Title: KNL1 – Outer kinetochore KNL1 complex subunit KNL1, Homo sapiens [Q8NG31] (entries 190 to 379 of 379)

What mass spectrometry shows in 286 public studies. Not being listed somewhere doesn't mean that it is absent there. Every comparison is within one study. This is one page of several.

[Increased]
* human PaTu-8902 pancreatic cancer cells; 500 nM brequinar (24 h) vs DMSO: 1.4x (n=3)
* human PaTu-8902 pancreatic cancer cells; 5 uM brequinar (24 h) vs DMSO: 1.4x (n=3)
* human PaTu-8902 pancreatic cancer cells; 500 nM brequinar (7 days) vs DMSO: 1.3x (n=3)
* human PaTu-8902 pancreatic cancer cells; 5 uM brequinar (7 days) vs DMSO: 1.4x (n=3)
* human RD embryonal rhabdomyosarcoma cells; STAU1 knockdown vs control: 2.1x (n=3)
* chromatin fraction of human U2OS ARH3 knockout cells; olaparib vs DMSO, both ARH3 knockout with 90 min H2O2: 2.4x (n=4)

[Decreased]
* human 1BR3-hTERT immortalized fibroblasts; 6 Gy irradiation (48 h) vs untreated, in PBRM1 knockout cells: 3.2x (n=2)
* human A431 epidermoid carcinoma cells; gefitinib (48 h) vs untreated, both with control siRNA: 1.4x (n=3)
* 10-week cortical organoids differentiated from human induced pluripotent stem cells vs human induced pluripotent stem cells (UCLiOO017-A-1 line); cortical organoids (IDMA medium) vs undifferentiated iPSCs: quantified only in iPSC (n=3)
* cultured human cells; covalent PIN1 inhibitor CL41 vs DMSO: 1.6x (n=2)
* cultured human cells; covalent PIN1 inhibitor CL71 vs DMSO: 1.4x (n=2)
* cultured human cells; FBL knockdown vs scrambled control, 96 h: 1.4x (n=3)
* embryoid bodies differentiated from human HS980 embryonic stem cells vs human HS980 embryonic stem cells; embryoid body differentiation vs undifferentiated stem cells: 1.4x (n=3)
* patient-derived GNS166 glioma stem cells cultured as adherent neural stem cell cultures; 5 µM FRB44 vs untreated: quantified only in Control (n=4)
* human HCC827 lung adenocarcinoma cells; gefitinib-resistant HCC827/GR vs parental HCC827: quantified only in HCC827 parental (n=3)
* human HCT-116 colon cancer cells; CB039 (24 h) vs DMSO: 3.1x (n=4)
* human HCT-116 colon cancer cells; CB093 (24 h) vs DMSO: 1.8x (n=4)
* human HCT116 cells with auxin-inducible degron-tagged UPF1; auxin-induced UPF1 depletion (24 h) vs DMSO: 1.8x (n=4)
* human HCT116 cells; indisulam (24 h) vs DMSO: 7.1x (n=6)
* human HEK293 cells; FLAG-UPF3A overexpression vs wild type: quantified only in wild type (n=4)
* human HEK293 cells; BI03058451 (1 µM, 24 h) vs DMSO: 1.3x (n=3)
* human HEK293 cells; cycloheximide (100 µg/ml, 24 h) vs DMSO: 1.4x (n=3)
* human HEK293 cells; CC-885 (1 µM, 24 h) vs DMSO: 1.4x (n=3)
* human HFFF-TERT fibroblasts; MG132 (from 2 h after infection) vs no MG132, in vaccinia virus infection at 12 h: 1.7x (n=3)
* human HMC3 microglial cells; narciclasine (24 h) vs DMSO: 3.3x (n=3)
* human HMC3 microglial cells; Torin2 (24 h) vs DMSO: 2.4x (n=3)
* human HT-1080 fibrosarcoma cells; RSL3 vs vehicle (DMSO): 1.4x (n=3)
* human HT29 colorectal cancer cells; PHD2 and GSTP1 double knockout vs control: 2.6x (n=3)
* NP-40-insoluble fraction of human IMR90 lung fibroblasts; replicative senescent vs proliferative: quantified only in Proliferative (n=4)
* NP-40-insoluble fraction of human IMR90 lung fibroblasts; replicative senescent vs proliferative, both ATP-supplemented: quantified only in Proliferative ATP (n=4)
* proliferative early-passage human IMR90 lung fibroblasts; Inflachromene (5 days) vs untreated: quantified only in untreated (n=3)
* proliferative early-passage human IMR90 lung fibroblasts; serum starvation (0.01% FBS, 1 day) vs complete medium: quantified only in untreated (n=3)
* proliferative early-passage human IMR90 lung fibroblasts; hydrogen peroxide (2 h, lysed 24 h later) vs untreated: quantified only in untreated (n=3)
* human IMR90 lung fibroblasts; replicative senescence vs proliferative cells: 2.5x (n=4)
* human hiPSC-derived Ngn2-induced neurons vs human hiPSCs; Ngn2-induced neurons (18 days) vs hiPSCs: 6.3x (n=2)
* H9 human embryonic stem cells differentiating into induced neurons by NGN2 induction; day 4 vs day 0 of neuronal differentiation: 1.5x (n=2)
* H9 human embryonic stem cells differentiating into induced neurons by NGN2 induction; day 6 vs day 0 of neuronal differentiation: 1.4x (n=2)
* H9 human embryonic stem cells differentiating into induced neurons by NGN2 induction; day 8 vs day 0 of neuronal differentiation: 2.2x (n=2)
* H9 human embryonic stem cells differentiating into induced neurons by NGN2 induction; day 10 vs day 0 of neuronal differentiation: 1.9x (n=2)
* H9 human embryonic stem cells differentiating into induced neurons by NGN2 induction; day 12 vs day 0 of neuronal differentiation: 2x (n=2)
* human iPSC-derived cells carrying doxycycline-inducible NGN2, cultured feeder-free; day 7 of neuronal induction vs undifferentiated iPSCs: quantified only in iPSC (n=3)
* human iPSC-derived cells carrying doxycycline-inducible NGN2, cultured feeder-free; day 14 of neuronal induction vs undifferentiated iPSCs: quantified only in iPSC (n=3)
* human induced pluripotent stem cells differentiated into keratinocytes in culture; day 17 of differentiation vs day 0: quantified only in Day 0 (n=5)
* human KOLF2.1J iPSCs differentiated into neurons in culture; day 7 of neuronal differentiation vs undifferentiated iPSCs: 8x (n=5)
* human KOLF2.1J iPSCs differentiated into neurons in culture; day 10 of neuronal differentiation vs undifferentiated iPSCs: 2.1x (n=5)
* human KOLF2.1J iPSCs differentiated into neurons in culture; day 14 of neuronal differentiation vs undifferentiated iPSCs: 1.6x (n=5)
* human NGN3-inducible iPSC-derived neurons (NGN3m line) differentiated in culture; day 5 vs day 0 of doxycycline-induced NGN3 differentiation: quantified only in Day 0 (n=3)
* human NGN3-inducible iPSC-derived neurons (NGN3m line) differentiated in culture; day 5 vs day 3 of doxycycline-induced NGN3 differentiation: quantified only in Day 3 (n=3)
* human Ff-I01 iPSCs differentiated into hepatocyte-like cells in 2D culture; day 4 of differentiation vs day 0 iPSCs: 2.8x (n=2)
* human Ff-I01 iPSCs differentiated into hepatocyte-like cells in 2D culture; day 7 of differentiation vs day 0 iPSCs: 1.5x (n=3)
* human Ff-I01 iPSCs differentiated into hepatocyte-like cells in 2D culture; day 9 of differentiation vs day 0 iPSCs: 1.4x (n=3)
* human Ff-I01 iPSCs differentiated into hepatocyte-like cells in 2D culture; day 11 of differentiation vs day 0 iPSCs: 2.4x (n=3); this study has 3 more such comparisons
* human K029A melanoma cells; pitavastatin (24 h) vs DMSO, in BRAF-inhibitor resistant cells: 1.6x (n=3)
* chronically BRAF-inhibitor adapted human K029A melanoma cells; pitavastatin (24 h) vs DMSO, in LacZ-expressing cells: 1.4x (n=3)
* human K562 cells with SNORD91A gene inactivated; PMA vs untreated, in SNORD91A-inactivated cells: quantified only in SNORD91A KO untreated (n=4)
* NP-40-soluble proteins of human K562 cells; heat shock (0 h recovery) vs mock shock: 1.5x (n=3)
* NP-40-soluble proteins of human K562 cells; heat shock (1 h recovery) vs mock shock: 1.5x (n=3)
* NP-40-soluble proteins of human K562 cells; heat shock (2 h recovery) vs mock shock: 1.4x (n=3)
* NP-40-soluble proteins of human K562 cells; heat shock (3 h recovery) vs mock shock: 1.4x (n=3)
* immortalized human KM155C25 skeletal muscle satellite cells; differentiation day 1 (24 h) vs proliferating myoblasts (day -1): 2.3x (n=3)
* immortalized human KM155C25 skeletal muscle satellite cells; differentiation day 2 (48 h) vs proliferating myoblasts (day -1): 3.1x (n=3)
* immortalized human KM155C25 skeletal muscle satellite cells; differentiation day 3 (72 h) vs proliferating myoblasts (day -1): 3.2x (n=3)
* immortalized human KM155C25 skeletal muscle satellite cells; differentiation day 4 (96 h) vs proliferating myoblasts (day -1): 3.7x (n=3)
* human LNCaP cells; compound T (48 h) vs DMSO: quantified only in LNCaP DMSO (n=3)
* human MCF7 breast cancer cells; long-term estrogen-deprived (LTED) vs parental, both serum-starved and unstimulated: quantified only in parental 0 min (n=3)
* human MCF7 breast cancer cells; long-term estrogen-deprived (LTED) cells in their own estrogen-free medium vs parental cells in normal medium: 1.6x (n=3)
* human MCF7 breast cancer cells; tamoxifen-resistant (TAMR) cells with 4-hydroxytamoxifen vs parental cells in normal medium: 1.7x (n=3)
* human MDA-MB-231 breast cancer cells; CD44 siRNA knockdown vs control: 1.8x (n=3)
* human MDA-MB-231 breast cancer cells; palbociclib (7 days) vs DMSO, in serum-containing medium: 2.3x (n=2)
* human MDA-MB-231 breast cancer cells; palbociclib (7 days) vs DMSO, serum-free medium for the last 24 h: 2.2x (n=3)
* human MIA PaCa-2 pancreatic cancer cells; JPH203 vs untreated: 1.5x (n=3)
* human MM.1S multiple myeloma cells; palbociclib (24 h) vs DMSO: 2.1x (n=2)
* human MM.1S multiple myeloma cells; YKL-06-102 (24 h) vs DMSO: 1.8x (n=2)
* human MM1.S multiple myeloma cells; dexamethasone plus spironolactone 10 µM vs solvent control: 3.3x (n=4)
* human MM.1S multiple myeloma cells; E14 (1 µM, 18 h) vs DMSO: 2.7x (n=4)
* human MOLM-14 acute myeloid leukemia cells; crenolanib plus HPI-1 combination vs DMSO control: 2x (n=3)
* human NB1 neuroblastoma cells; ALKAL2 with lorlatinib vs ALKAL2 alone, 24 h: 1.5x (n=2)
* human NCI-H1944 lung adenocarcinoma cells; IFN-γ (48 h) vs no IFN-γ, both with negative control siRNA: 1.4x (n=3)
* human NCI-H1944 lung adenocarcinoma cells; IFN-γ (48 h) vs no IFN-γ, both with PTP4A1 siRNA: 1.8x (n=3)
* human OMM2.5 uveal melanoma cells expressing Cas9 with a doxycycline-inducible CDS2 sgRNA; doxycycline-induced CDS2 knockout vs DMSO vehicle: 3x (n=3)
* human PANC-1 pancreatic cancer cells; RMC-7977 (24 h) vs DMSO: 2.1x (n=3)
* human PANC-1 pancreatic cancer cells; RMC-7977 (168 h) vs DMSO: 2.4x (n=3)
* human RC-K8 lymphoma cell clones; ZNF217 knockout vs wild type: 1.5x (n=4)
* human SH-SY5Y neuroblastoma cells; differentiation for 10 days vs undifferentiated, wild type: quantified only in WT undifferentiated (n=3)
* human SKBR3 cells; 10-fold excess cysteine vs complete medium (24 h): 1.8x (n=3)
* human SW1222 colorectal cancer cells; hypoxia vs normoxia, both at pH 6.4: 2.8x (n=3)
* human SW1222 colorectal cancer cells; acidic pH 6.4 vs pH 7.4, both in hypoxia: 2.4x (n=3)
* human U2OS osteosarcoma cells; Nutlin-3a (24 h) vs DMSO, in RFX7 knock-out cells: 2.3x (n=10)

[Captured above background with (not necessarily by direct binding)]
* streptavidin pull-downs of biotinylated proteins from human AD-293 cells transiently expressing BirA* fusions, grown with biotin; BirA*-TLK1 pull-down vs BirA* alone: quantified only in TLK1 bait (n=3)
* anti-FLAG pull-downs from human CHLA-266 atypical teratoid rhabdoid tumor cells; 3xFLAG-AMBRA1 pull-down vs 3xFLAG alone, both with pevonedistat: quantified only in CHLA266 AMBRA1 inhibitor (n=5)
* RNA pull-downs from nuclear extract of human cultured cells; modified AMANZI A RNA pull-down vs sense control RNA pull-down: 6.8x (n=3)
* RNA pull-downs from nuclear extract of human cultured cells; unmodified AMANZI A RNA pull-down vs sense control RNA pull-down: 4.4x (n=3)
* RNA pull-downs from nuclear extract of human cultured cells; AMANZI G RNA pull-down vs sense control RNA pull-down: 6.6x (n=3)
* anti-RING1B pull-downs from human fibroblasts vs anti-IgG pull-downs from human fibroblasts; RING1B pull-down vs IgG control, cycling cells: quantified only in Cycling RING1B (n=3)
* anti-RING1B pull-downs from human fibroblasts vs anti-IgG pull-downs from human fibroblasts; RING1B pull-down vs IgG control, quiescent cells: quantified only in Quiescent RING1B (n=3)
* streptavidin BioID pull-downs from human HEK293 T-REx Flp-In cells; BirA*-FTO pull-down vs NLS-BirA*: 2.5x (n=4)
* streptavidin BioID pull-downs from human HEK293 T-REx Flp-In cells; BirA*-CAPAM pull-down vs NLS-BirA*: 2.3x (n=3)
* streptavidin BioID pull-downs from human HEK293 T-REx Flp-In cells; METTL3-BirA* (C-terminal) pull-down vs BirA* alone: 2x (n=4)
* streptavidin BioID pull-downs from human HEK293 T-REx Flp-In cells; METTL3-BirA* (C-terminal) pull-down vs NLS-BirA*: 3.4x (n=4)
* streptavidin BioID pull-downs from human HEK293 T-REx Flp-In cells; BirA*-METTL3 (N-terminal) pull-down vs NLS-BirA*: 2.3x (n=4)
* streptavidin pull-downs of biotinylated proteins from human HAP1 cells; TurboID-PARP7 pull-down vs parental cells without TurboID: 8.8x (n=3)
* Strep-Tactin pull-downs from human HEK293 Flp-In T-REx cells stably expressing Strep-HA tagged bait proteins; PP1alpha pull-down vs GFP alone: quantified only in PP1alpha bait (n=3)
* streptavidin pull-downs of biotinylated proteins from human Flp-In T-REx HEK293 cells; TurboID-SCAPER pull-down vs untagged cells, both with combretastatin A4: 4.4x (n=2)
* anti-FLAG pull-downs from human HEK293T cells; PPP1CA-FLAG pull-down (URI1 siRNA) vs empty FLAG vector: quantified only in PPP1CA siURI1 (n=3)
* streptavidin pull-downs from human HEK293T cells transiently expressing BirA* fusion proteins; BirA*-LSD1 pull-down vs BirA*-NLS: 2.7x (n=3)
* streptavidin pull-downs from human HEK293T cells transiently expressing BirA* fusion proteins; HDAC1-BirA* pull-down vs BirA*-NLS: 3.2x (n=3)
* streptavidin pull-downs from human HEK293T cells transiently expressing BirA* fusion proteins; BirA*-CoREST1 pull-down vs BirA*-NLS: 3.3x (n=3)
* streptavidin pull-downs from human HEK293T cells transiently expressing BirA* fusion proteins; BirA*-PHF21A pull-down vs BirA*-NLS: 6.8x (n=3)
* anti-GFP pull-downs from human HEK293T cells transiently expressing GFP-fusion proteins; GFP-TRIB3 pull-down vs GFP alone: 23x (n=3)
* anti-GFP pull-downs from human HEK293T cells transiently expressing GFP-fusion proteins; GFP-TRIB3 N-terminal deletion pull-down vs GFP alone: 43x (n=3)
* anti-GFP pull-downs from human HEK293T cells transiently expressing GFP-fusion proteins; GFP-TRIB3 C-terminal deletion pull-down vs GFP alone: 30x (n=3)
* anti-GFP pull-downs from human HEK293T cells transiently expressing GFP-fusion proteins; GFP-TRIB2 pull-down vs GFP alone: 8.4x (n=3)
* BioID streptavidin pull-downs from human HEK293T cells; TRMT112-BirA* pull-down vs BirA* alone: 6.8x (n=5)
* BioID streptavidin pull-downs from human HEK293T cells; TRMT112-BirA* pull-down vs eGFP-BirA*: 4.4x (n=5)
* BioID2 streptavidin pull-downs from human HEK293T cells; BioID2-LRRK2 pull-down vs BioID2 tag alone: 11x (n=9)
* anti-FLAG pull-downs from human HKE3 colon cancer cells; FLAG-BAD pull-down vs empty vector pull-down: 4.8x (n=6)
* anti-FLAG pull-downs from nuclear extract of human induced pluripotent stem cells; MBD3-3xFLAG pull-down vs untagged control pull-down: quantified only in MBD3-FLAG (n=3)
* ChIP pull-downs of crosslinked chromatin from human Jurkat cells; MYB ChIP vs IgG ChIP, both DMSO-treated: 5.1x (n=4)
* ChIP pull-downs of crosslinked chromatin from human Jurkat cells; MYB ChIP vs IgG ChIP, both dTAG-treated: 11x (n=4)
* neutravidin pull-downs of biotinylated proteins from human NB4 cells expressing BirA ligase; C/EBPα p42-BirA vs BirA alone: 3.5x (n=8)
* streptavidin pull-downs from human U2OS cell lines stably expressing TurboID constructs; TurboID-PML 3MAS mutant vs TurboID alone: 5.1x (n=3)
* streptavidin pull-downs from human U2OS cells expressing myc-BirA* constructs; myc-BirA*-TLE1 proximity labelling vs myc-BirA* alone: 130x (n=2)
* streptavidin pull-downs from human U2OS cells expressing myc-BirA* constructs; myc-BirA*-TLE3 proximity labelling vs myc-BirA* alone: 92x (n=2)

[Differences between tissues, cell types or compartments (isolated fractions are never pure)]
* Homo sapiens; fibroblasts vs iPSCs: 1.6x lower (n=3)
* Homo sapiens; foreskin fibroblasts vs H9 embryonic stem cells: 1.5x lower (n=3)
* Homo sapiens; foreskin fibroblasts vs HS980 embryonic stem cells: 1.5x lower (n=3)
* Homo sapiens; immortalized HCMEC/D3 cells vs primary HBMVEC: 2x higher (n=3)
* Homo sapiens HEK293F cells; nuclear fraction vs cytoplasmic fraction: quantified only in nucleus input (n=4)
* human HEK293T cells expressing cleavable epitope-tagged REEP5; microsomes vs cell lysate: 1.5x higher (n=3)
* human HEK293T cells expressing cleavable epitope-tagged SEC61b; microsomes vs cell lysate: 2.2x higher (n=3)
* Homo sapiens; HepG2 cells vs PH5CH hepatocytes: 1.5x lower (n=3)
* Homo sapiens; HT-29 cells vs iPSCs: 1.5x higher (n=3)
* Homo sapiens; RKO cells vs iPSCs: 1.5x higher (n=3)

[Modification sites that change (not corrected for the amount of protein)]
* K1069 acetylation (Q8NG31): human HAP1 cells; MS-275 (3 µM, 24 h) vs untreated: 1.4x lower (n=3)
* K1069 acetylation (Q8NG31): human HAP1 cells; HDAC3 knockout with catalytically inactive HDAC3 vs wild type: 1.4x lower (n=3)
* K1069 acetylation (Q8NG31): human JJN3 multiple myeloma cells; KANSL2 knockout vs wild type: 1.6x lower (n=4)
* K830 acetylation (Q8NG31): human JJN3 multiple myeloma cells; KANSL2 knockout vs wild type: 1.4x lower (n=4)
* S1039 phosphorylation (Q8NG31): human HaCaT cells; 10% serum (10 min) vs untreated: 3.1x higher (n=4)
* S1063 phosphorylation (Q8NG31): human DLD-1 cells; 10% serum (10 min) vs untreated: 3.1x higher (n=4)
* S1076 phosphorylation (Q8NG31): human BL-2 Burkitt lymphoma cells; 30 min anti-IgM stimulation vs unstimulated, both with DMSO solvent: 1.5x higher (n=2)
* S1076 phosphorylation (Q8NG31): human BT-474 cells; 10% serum (10 min) vs untreated: 1.6x higher (n=4)
* S1076 phosphorylation (Q8NG31): human cardiac myocytes (HCM) in culture; 10% serum (10 min) vs untreated: 6.2x higher (n=4)
* S1076 phosphorylation (Q8NG31): human DLD-1 cells; 10% serum (10 min) vs untreated: 3.1x higher (n=4)
* S1076 phosphorylation (Q8NG31): FACS-sorted erythroid cells from in vitro differentiation of human CD34+ hematopoietic stem and progenitor cells; orthochromatic stage vs polychromatophilic stage: 3.4x lower (n=4)
* S1076 phosphorylation (Q8NG31): human HaCaT cells; 10% serum (10 min) vs untreated: 1.9x higher (n=4)
* S1076 phosphorylation (Q8NG31): human Jurkat T cells; activation for 15 min vs unstimulated: 2.8x higher (n=3)
* S1076 phosphorylation (Q8NG31): human Jurkat T cells; activation for 6 h vs unstimulated: 2.1x higher (n=3)
* S1076 phosphorylation (Q8NG31): human MIA PaCa-2 pancreatic cancer cells; MRTX1257 (24 h) vs DMSO: 2x lower (n=4)
* S1076 phosphorylation (Q8NG31): human ML-1 cells; 10% serum (10 min) vs untreated: 2.4x higher (n=4)
* S1076 phosphorylation (Q8NG31): human PANC-1 pancreatic carcinoma cells; vvDD-IL2 vaccinia virus infection vs mock: 1.6x lower (n=4)
* S1076 phosphorylation (Q8NG31): human retinal pigment epithelial cells; okadaic acid vs untreated: 1.4x higher (n=3)
* S1076 phosphorylation (Q8NG31): human SW-480 colorectal adenocarcinoma cells; LB-100 (4 µM, 12 h) vs untreated: 2.5x higher (n=4)
* S1076 phosphorylation (Q8NG31): human WM239a melanoma cells stably expressing BRAF V600E; trametinib (1 µM, 2 h) vs DMSO: 4.7x lower (n=4)
* S1076 phosphorylation (Q8NG31): human WM239a melanoma cells stably transfected with empty vector; 100 nM trametinib (2 h) vs DMSO: 7.1x lower (n=4)
* S1675 phosphorylation (Q8NG31): human BT-474 cells; 10% serum (10 min) vs untreated: 8.1x higher (n=4)
* S1675 phosphorylation (Q8NG31): human DLD-1 cells; 10% serum (10 min) vs untreated: 3.7x higher (n=4)
* S1675 phosphorylation (Q8NG31): human HaCaT cells; 10% serum (10 min) vs untreated: 6x higher (n=4)
* S1690 phosphorylation (Q8NG31): human A549 cells; HBSS starvation (1 h) vs fed DMEM: 2.3x higher (n=6)
* S1690 phosphorylation (Q8NG31): human BL-2 Burkitt lymphoma cells; 30 min anti-IgM stimulation vs unstimulated, both with DMSO solvent: 1.8x higher (n=2)
* S1690 phosphorylation (Q8NG31): human DLD-1 cells; 10% serum (10 min) vs untreated: 33x higher (n=4)
* S1773 phosphorylation (Q8NG31): human BL-2 Burkitt lymphoma cells; 30 min anti-IgM stimulation vs unstimulated, both with DMSO solvent: 1.3x lower (n=2)
* S1773 phosphorylation (Q8NG31): human NCI-H358 lung cancer cells; MRTX1257 (24 h) vs DMSO: 1.4x lower (n=4)
* S1773 phosphorylation (Q8NG31): human MIA PaCa-2 pancreatic cancer cells; MRTX1257 (24 h) vs DMSO: 1.7x lower (n=4)
* S1773 phosphorylation (Q8NG31): human PANC-1 pancreatic carcinoma cells; vvDD-IL2 vaccinia virus infection vs mock: 1.6x lower (n=4)
* S1773 phosphorylation (Q8NG31): human pancreatic ductal adenocarcinoma cells; copanlisib (24 h) vs vehicle control (24 h): 2.2x lower (n=3)
* S1773 phosphorylation (Q8NG31): human pancreatic ductal adenocarcinoma cells; copanlisib plus subasumstat (24 h) vs vehicle control (24 h): 2.4x lower (n=3)
* S1773 phosphorylation (Q8NG31): human RPE-1 retinal pigment epithelial cells; DYRK1A(WT)-SFB overexpression vs parental: 1.9x lower (n=4)
* S1773 phosphorylation (Q8NG31): human RPE-1 retinal pigment epithelial cells; kinase-dead DYRK1A(K188R)-SFB vs wild-type DYRK1A-SFB overexpression: 2.3x higher (n=4)
* S32 phosphorylation (Q8NG31): human PANC-1 pancreatic carcinoma cells; vvDD-IL2 vaccinia virus infection vs mock: 1.5x lower (n=4)
* S32 phosphorylation (Q8NG31): human pancreatic ductal adenocarcinoma cells; copanlisib plus subasumstat (24 h) vs vehicle control (24 h): 1.9x lower (n=3)
* S578 phosphorylation (Q8NG31): human BL-2 Burkitt lymphoma cells; 30 min anti-IgM stimulation vs unstimulated, both with DMSO solvent: 1.4x higher (n=2)
* S578 phosphorylation (Q8NG31): human DLD-1 cells; 10% serum (10 min) vs untreated: 21x higher (n=4)
* S60 phosphorylation (Q8NG31): human BL-2 Burkitt lymphoma cells; 30 min anti-IgM stimulation vs unstimulated, both with DMSO solvent: 2.1x higher (n=2)
* S60 phosphorylation (Q8NG31): human BT-474 cells; 10% serum (10 min) vs untreated: 3x higher (n=4)
* S60 phosphorylation (Q8NG31): human DLD-1 cells; 10% serum (10 min) vs untreated: 5.4x higher (n=4)
* S60 phosphorylation (Q8NG31): human HaCaT cells; 10% serum (10 min) vs untreated: 3.5x higher (n=4)
* S60 phosphorylation (Q8NG31): human Jurkat T cells; activation for 15 min vs unstimulated: 1.8x higher (n=3)
* S60 phosphorylation (Q8NG31): human Jurkat T cells; activation for 18 h vs unstimulated: 1.6x higher (n=3)
* S60 phosphorylation (Q8NG31): human ML-1 cells; 10% serum (10 min) vs untreated: 2x higher (n=4)
* S60 phosphorylation (Q8NG31): human PANC-1 pancreatic carcinoma cells; vvDD-IL2 vaccinia virus infection vs mock: 2.3x lower (n=4)
* S60 phosphorylation (Q8NG31): human retinal pigment epithelial cells; okadaic acid vs untreated: 1.7x higher (n=3)
* S60 phosphorylation (Q8NG31): human RPE1 epithelial cells; DYRK1B-SFB overexpression (doxycycline, 36 h) vs DYRK1B control line: 2.5x lower (n=2)
* S60 phosphorylation (Q8NG31): human RPE-1 retinal pigment epithelial cells; DYRK1A(WT)-SFB overexpression vs parental: 3.5x lower (n=4)
* S60 phosphorylation (Q8NG31): human RPE-1 retinal pigment epithelial cells; kinase-dead DYRK1A(K188R)-SFB vs wild-type DYRK1A-SFB overexpression: 4.1x higher (n=4)
* S767 phosphorylation (Q8NG31): human DLD-1 cells; 10% serum (10 min) vs untreated: 5.4x higher (n=4)
* S837 phosphorylation (Q8NG31): human SW-480 colorectal adenocarcinoma cells; LB-100 (4 µM, 12 h) vs untreated: 5.1x higher (n=4)
* T1042 phosphorylation (Q8NG31): human DLD-1 cells; 10% serum (10 min) vs untreated: 6.9x higher (n=4)
* T539 phosphorylation (Q8NG31): human BL-2 Burkitt lymphoma cells; 30 min anti-IgM stimulation vs unstimulated, both with DMSO solvent: 1.4x lower (n=2)
* T539 phosphorylation (Q8NG31): human PANC-1 pancreatic carcinoma cells; vvDD-IL2 vaccinia virus infection vs mock: 1.4x lower (n=4)
* T954 phosphorylation (Q8NG31): human BL-2 Burkitt lymphoma cells; 30 min anti-IgM stimulation vs unstimulated, both with DMSO solvent: 1.7x higher (n=2)